TANGO6 Transport and golgi organization 6 homolog, Chlorocebus sabaeus

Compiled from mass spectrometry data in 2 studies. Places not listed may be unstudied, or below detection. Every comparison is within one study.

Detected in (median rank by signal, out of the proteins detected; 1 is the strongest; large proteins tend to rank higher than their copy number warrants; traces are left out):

Vero E6 cells | #1600 of 6100 (1 study)
Vero E6 cells (Chlorocebus sabaeus with Severe acute respiratory syndrome coronavirus 2) | #2100 of 6100 (1 study)
COS-7 cells | #5400 of 7900 (1 study)